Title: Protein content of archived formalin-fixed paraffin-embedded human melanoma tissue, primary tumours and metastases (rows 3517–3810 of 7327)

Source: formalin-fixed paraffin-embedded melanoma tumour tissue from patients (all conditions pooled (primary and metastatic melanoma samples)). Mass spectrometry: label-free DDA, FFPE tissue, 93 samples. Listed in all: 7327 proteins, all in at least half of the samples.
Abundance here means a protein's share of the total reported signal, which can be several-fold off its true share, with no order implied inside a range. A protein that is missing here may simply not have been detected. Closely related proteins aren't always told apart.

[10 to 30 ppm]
- AARSD1, Alanyl-tRNA editing protein Aarsd1
- ACBD5, Acyl-CoA-binding domain-containing protein 5
- ACOT13, Acyl-coenzyme A thioesterase 13
- ADD2, Beta-adducin
- ADRM1, Proteasomal ubiquitin receptor ADRM1
- AIF1, Allograft inflammatory factor 1
- ALOX12B, Arachidonate 12-lipoxygenase, 12R-type
- ALPL, Alkaline phosphatase, tissue-nonspecific isozyme
- ANO6, Anoctamin-6
- APBB1IP, Amyloid beta A4 precursor protein-binding family B member 1-interacting protein
- APOC3, Apolipoprotein C-III
- APOL3, Apolipoprotein L3
- APPL2, DCC-interacting protein 13-beta
- ARFGAP3, ADP-ribosylation factor GTPase-activating protein 3
- ARHGAP30, Rho GTPase-activating protein 30
- ARHGAP9, Rho GTPase-activating protein 9
- ARHGEF40, Rho guanine nucleotide exchange factor 40
- ARIH1, E3 ubiquitin-protein ligase ARIH1
- ARMC1, Armadillo repeat-containing protein 1
- ARMC6, Armadillo repeat-containing protein 6
- ATP5PF, ATP synthase peripheral stalk subunit F6, mitochondrial
- ATP6V0C, V-type proton ATPase 16 kDa proteolipid subunit c
- AUP1, Lipid droplet-regulating VLDL assembly factor AUP1
- BAG5, BAG family molecular chaperone regulator 5
- BCAP29, B-cell receptor-associated protein 29
- BCL2L1, Bcl-2-like protein 1
- BCL2L13, Bcl-2-like protein 13
- BST1, ADP-ribosyl cyclase/cyclic ADP-ribose hydrolase 2
- BTF3L4, Transcription factor BTF3 homolog 4
- C9orf78, Splicing factor C9orf78
- CADPS, Calcium-dependent secretion activator 1
- CARD19, Caspase recruitment domain-containing protein 19
- CARD8, Caspase recruitment domain-containing protein 8
- CARHSP1, Calcium-regulated heat-stable protein 1
- CASP4, Caspase-4
- CCDC25, Coiled-coil domain-containing protein 25
- CCDC91, Coiled-coil domain-containing protein 91
- CD276, CD276 antigen
- CD2BP2, CD2 antigen cytoplasmic tail-binding protein 2
- CDK9, Cyclin-dependent kinase 9
- CEBPZ, CCAAT/enhancer-binding protein zeta
- CFHR1, Complement factor H-related protein 1
- CHCHD2, Coiled-coil-helix-coiled-coil-helix domain-containing protein 2
- CHMP6, Charged multivesicular body protein 6
- CHP1, Calcineurin B homologous protein 1
- CHTOP, Chromatin target of PRMT1 protein
- CLCN3, H(+)/Cl(-) exchange transporter 3
- CLEC4G, C-type lectin domain family 4 member G
- CLYBL, Citramalyl-CoA lyase, mitochondrial
- CNBP, CCHC-type zinc finger nucleic acid binding protein
- CNPY3, Protein canopy homolog 3
- COG6, Conserved oligomeric Golgi complex subunit 6
- COMMD4, COMM domain-containing protein 4
- COQ10B, Coenzyme Q-binding protein COQ10 homolog B, mitochondrial
- CPN2, Carboxypeptidase N subunit 2
- CPSF3, Cleavage and polyadenylation specificity factor subunit 3
- CTDP1, RNA polymerase II subunit A C-terminal domain phosphatase
- CTPS2, CTP synthase 2
- CWC15, Spliceosome-associated protein CWC15 homolog
- CXCL12, Stromal cell-derived factor 1
- CYBA, Cytochrome b-245 light chain
- CYP4F3, Cytochrome P450 4F3
- DAGLB, Diacylglycerol lipase-beta
- DAP3, Small ribosomal subunit protein mS29
- DCT, L-dopachrome tautomerase
- DDAH1, N(G),N(G)-dimethylarginine dimethylaminohydrolase 1
- DDRGK1, DDRGK domain-containing protein 1
- DDX39A, ATP-dependent RNA helicase DDX39A
- DDX55, ATP-dependent RNA helicase DDX55
- DERL1, Derlin-1
- DHRS7B, Dehydrogenase/reductase SDR family member 7B
- DHTKD1, 2-oxoadipate dehydrogenase complex component E1
- DIMT1, Dimethyladenosine transferase
- DNAAF5, Dynein axonemal assembly factor 5
- DOCK1, Dedicator of cytokinesis protein 1
- EIF2B5, Translation initiation factor eIF2B subunit epsilon
- EMC8, ER membrane protein complex subunit 8
- ENTPD1, Ectonucleoside triphosphate diphosphohydrolase 1
- EPM2AIP1, EPM2A-interacting protein 1
- EXOSC4, Exosome complex component RRP41
- F12, Coagulation factor XII
- FAM120C, Constitutive coactivator of PPAR-gamma-like protein 2
- FAP, Prolyl endopeptidase FAP
- FAR1, Fatty acyl-CoA reductase 1
- FAR2, Fatty acyl-CoA reductase 2
- FARP1, FERM, ARHGEF and pleckstrin domain-containing protein 1
- FBN2, Fibrillin-2
- FBXO22, F-box only protein 22
- FDFT1, Squalene synthase
- FGF2, Fibroblast growth factor 2
- FRMD8, FERM domain-containing protein 8
- FRMPD4, FERM and PDZ domain-containing protein 4
- GAR1, H/ACA ribonucleoprotein complex subunit 1
- GAS7, Growth arrest-specific protein 7
- GATAD2A, Transcriptional repressor p66-alpha
- GIMAP8, GTPase IMAP family member 8
- GLA, Alpha-galactosidase A
- GNPAT, Dihydroxyacetone phosphate acyltransferase
- GOLM1, Golgi membrane protein 1
- GOLPH3, Golgi phosphoprotein 3
- GPAA1, GPI-anchor transamidase component GPAA1
- GPHN, Gephyrin
- GPKOW, G-patch domain and KOW motifs-containing protein
- GRN, Progranulin
- GTF2F1, General transcription factor IIF subunit 1
- GTF3C5, General transcription factor 3C polypeptide 5
- GTPBP1, GTP-binding protein 1
- H1-1, Histone H1.1
- HAT1, Histone acetyltransferase type B catalytic subunit
- HCK, Tyrosine-protein kinase HCK
- HLA-DPB1, HLA class II histocompatibility antigen, DP beta 1 chain
- HLA-E, HLA class I histocompatibility antigen, alpha chain E
- HOMER3, Homer protein homolog 3
- HPS6, BLOC-2 complex member HPS6
- HSPB6, Heat shock protein beta-6
- HTRA2, Serine protease HTRA2, mitochondrial
- HYI, Putative hydroxypyruvate isomerase
- IFI30, Gamma-interferon-inducible lysosomal thiol reductase
- IFI35, Interferon-induced 35 kDa protein
- IGBP1, Immunoglobulin-binding protein 1
- IGKV1-27, Immunoglobulin kappa variable 1-27
- IGKV1D-33, Immunoglobulin kappa variable 1D-33
- IGLV3-19, Immunoglobulin lambda variable 3-19
- IRF2BP2, Interferon regulatory factor 2-binding protein 2
- ISCU, Iron-sulfur cluster assembly enzyme ISCU
- ITPRID2, Protein ITPRID2
- KIF6, Kinesin-like protein KIF6
- KRT36, Keratin, type I cuticular Ha6
- KRT38, Keratin, type I cuticular Ha8
- KRT82, Keratin, type II cuticular Hb2
- LARP4B, La-related protein 4B
- LCMT1, Leucine carboxyl methyltransferase 1
- LIG1, DNA ligase 1
- LIMD1, LIM domain-containing protein 1
- LPIN1, Phosphatidate phosphatase LPIN1
- LRRFIP2, Leucine-rich repeat flightless-interacting protein 2
- LUZP1, Leucine zipper protein 1
- LYPD3, Ly6/PLAUR domain-containing protein 3
- LYVE1, Lymphatic vessel endothelial hyaluronic acid receptor 1
- MAGEA4, Melanoma-associated antigen 4
- MAP3K2, Mitogen-activated protein kinase kinase kinase 2
- MAPK14, Mitogen-activated protein kinase 14
- MBOAT7, Membrane-bound acylglycerophosphatidylinositol O-acyltransferase MBOAT7
- MCMBP, Mini-chromosome maintenance complex-binding protein
- MCUR1, Mitochondrial calcium uniporter regulator 1
- MDC1, Mediator of DNA damage checkpoint protein 1
- MECR, Enoyl-[acyl-carrier-protein] reductase, mitochondrial
- MED17, Mediator of RNA polymerase II transcription subunit 17
- METTL13, eEF1A lysine and N-terminal methyltransferase
- MFAP2, Microfibrillar-associated protein 2
- MFN1, Mitofusin-1
- MGAT2, Alpha-1,6-mannosyl-glycoprotein 2-beta-N-acetylglucosaminyltransferase
- MICAL3, [F-actin]-monooxygenase MICAL3
- MIEN1, Migration and invasion enhancer 1
- MKLN1, Muskelin
- MLH1, DNA mismatch repair protein Mlh1
- MOB1B, MOB kinase activator 1B
- MOXD1, DBH-like monooxygenase protein 1
- MRPL58, Large ribosomal subunit protein mL62
- MRPS7, Small ribosomal subunit protein uS7m
- MRRF, Ribosome-recycling factor, mitochondrial
- MSH3, DNA mismatch repair protein Msh3
- MSTO1, Protein misato homolog 1
- MTRR, Methionine synthase reductase
- NBEAL2, Neurobeachin-like protein 2
- NCDN, Neurochondrin
- NDUFA2, NADH dehydrogenase [ubiquinone] 1 alpha subcomplex subunit 2
- NDUFB4, NADH dehydrogenase [ubiquinone] 1 beta subcomplex subunit 4
- NEB, Nebulin
- NFATC2, Nuclear factor of activated T-cells, cytoplasmic 2
- NLRX1, NLR family member X1
- NT5C3A, Cytosolic 5'-nucleotidase 3A
- NUDCD2, NudC domain-containing protein 2
- NUDT3, Diphosphoinositol polyphosphate phosphohydrolase 1
- NUMB, Protein numb homolog
- OXNAD1, Oxidoreductase NAD-binding domain-containing protein 1
- P0DOX6, Immunoglobulin mu heavy chain
- PADI2, Protein-arginine deiminase type-2
- PAIP1, Polyadenylate-binding protein-interacting protein 1
- PATL1, Protein PAT1 homolog 1
- PCM1, Pericentriolar material 1 protein
- PCNP, PEST proteolytic signal-containing nuclear protein
- PDLIM2, PDZ and LIM domain protein 2
- PDXP, Chronophin
- PDZD2, PDZ domain-containing protein 2
- PHF1, PHD finger protein 1
- PHKG2, Phosphorylase b kinase gamma catalytic chain, liver/testis isoform
- PHLDA3, Pleckstrin homology-like domain family A member 3
- PIGS, GPI-anchor transamidase component PIGS
- PIK3C3, Phosphatidylinositol 3-kinase catalytic subunit type 3
- PIK3R2, Phosphatidylinositol 3-kinase regulatory subunit beta
- PIN1, Peptidyl-prolyl cis-trans isomerase NIMA-interacting 1
- PLCL1, Inactive phospholipase C-like protein 1
- PM20D1, N-fatty-acyl-amino acid synthase/hydrolase PM20D1
- POLR2C, DNA-directed RNA polymerase II subunit RPB3
- PPP1R13L, RelA-associated inhibitor
- PPP4R1, Serine/threonine-protein phosphatase 4 regulatory subunit 1
- PRG2, Bone marrow proteoglycan
- PRKD2, Serine/threonine-protein kinase D2
- PRPF38A, Pre-mRNA-splicing factor 38A
- PRRC2A, Protein PRRC2A
- PTBP3, Polypyrimidine tract-binding protein 3
- PTMA, Prothymosin alpha
- PXK, PX domain-containing protein kinase-like protein
- PYCR3, Pyrroline-5-carboxylate reductase 3
- QSOX1, Sulfhydryl oxidase 1
- RAB29, Ras-related protein Rab-7L1
- RABGAP1L, Rab GTPase-activating protein 1-like
- RABL6, Rab-like protein 6
- RALGAPB, Ral GTPase-activating protein subunit beta
- RBBP9, Serine hydrolase RBBP9
- RCN3, Reticulocalbin-3
- REEP6, Receptor expression-enhancing protein 6
- REPS1, RalBP1-associated Eps domain-containing protein 1
- RFC2, Replication factor C subunit 2
- RFC5, Replication factor C subunit 5
- RING1, E3 ubiquitin-protein ligase RING1
- RIPK1, Receptor-interacting serine/threonine-protein kinase 1
- RPL22L1, Ribosomal protein eL22-like
- RRAGA, Ras-related GTP-binding protein A
- RTN1, Reticulon-1
- SAG, S-arrestin
- SCAF4, SR-related and CTD-associated factor 4
- SEC11C, Signal peptidase complex catalytic subunit SEC11C
- SEC24A, Protein transport protein Sec24A
- SEL1L, Protein sel-1 homolog 1
- SEPTIN10, Septin-10
- SEPTIN5, Septin-5
- SERPINA6, Corticosteroid-binding globulin
- SERPINB8, Serpin B8
- SLC1A4, Neutral amino acid transporter A
- SLC1A5, Neutral amino acid transporter B(0)
- SLC35B2, Adenosine 3'-phospho 5'-phosphosulfate transporter 1
- SLIT1, Slit homolog 1 protein
- SMAD4, Mothers against decapentaplegic homolog 4
- SMAP2, Stromal membrane-associated protein 2
- SMARCD1, SWI/SNF-related matrix-associated actin-dependent regulator of chromatin subfamily D member 1
- SNCG, Gamma-synuclein
- SNX17, Sorting nexin-17
- SNX20, Sorting nexin-20
- SOAT1, Sterol O-acyltransferase 1
- SPARC, SPARC
- SPATA20, Spermatogenesis-associated protein 20
- STEAP4, Metalloreductase STEAP4
- STING1, Stimulator of interferon genes protein
- STK26, Serine/threonine-protein kinase 26
- STK39, STE20/SPS1-related proline-alanine-rich protein kinase
- STRIP2, Striatin-interacting protein 2
- STX3, Syntaxin-3
- SUPV3L1, ATP-dependent RNA helicase SUPV3L1, mitochondrial
- SUSD2, Sushi domain-containing protein 2
- SYNPO, Synaptopodin
- TARBP1, tRNA (guanosine(18)-2'-O)-methyltransferase TARBP1
- TAX1BP1, Tax1-binding protein 1
- TERF2, Telomeric repeat-binding factor 2
- THOC1, THO complex subunit 1
- TIMM10, Mitochondrial import inner membrane translocase subunit Tim10
- TINAGL1, Tubulointerstitial nephritis antigen-like
- TMEM11, Transmembrane protein 11, mitochondrial
- TMEM30A, Cell cycle control protein 50A
- TP53I3, Quinone oxidoreductase PIG3
- TPPP, Tubulin polymerization-promoting protein
- TRADD, Tumor necrosis factor receptor type 1-associated DEATH domain protein
- TRAPPC2L, Trafficking protein particle complex subunit 2-like protein
- TRAPPC4, Trafficking protein particle complex subunit 4
- TRAPPC5, Trafficking protein particle complex subunit 5
- TRIM33, E3 ubiquitin-protein ligase TRIM33
- TRIP6, Thyroid receptor-interacting protein 6
- TRMT6, tRNA (adenine(58)-N(1))-methyltransferase non-catalytic subunit TRM6
- TSTD1, Thiosulfate:glutathione sulfurtransferase
- TUBG1, Tubulin gamma-1 chain
- UBA5, Ubiquitin-like modifier-activating enzyme 5
- UBE2Q1, Ubiquitin-conjugating enzyme E2 Q1
- UBE2Z, Ubiquitin-conjugating enzyme E2 Z
- UBE3A, Ubiquitin-protein ligase E3A
- UCHL1, Ubiquitin carboxyl-terminal hydrolase isozyme L1
- URGCP, Up-regulator of cell proliferation
- USP48, Ubiquitin carboxyl-terminal hydrolase 48
- UTP15, U3 small nucleolar RNA-associated protein 15 homolog
- VARS2, Valine--tRNA ligase, mitochondrial
- VIRMA, Protein virilizer homolog
- VPS53, Vacuolar protein sorting-associated protein 53 homolog
- VPS8, Vacuolar protein sorting-associated protein 8 homolog
- WASHC2C, WASH complex subunit 2C
- WDHD1, WD repeat and HMG-box DNA-binding protein 1
- WDR3, WD repeat-containing protein 3
- WDR77, Methylosome protein WDR77
- WDSUB1, WD repeat, SAM and U-box domain-containing protein 1
- WIZ, Protein Wiz
- YTHDC1, YTH domain-containing protein 1
- ZHX2, Zinc fingers and homeoboxes protein 2
- ZNF207, BUB3-interacting and GLEBS motif-containing protein ZNF207
- ZNF512, Zinc finger protein 512
- ZSCAN2, Zinc finger and SCAN domain-containing protein 2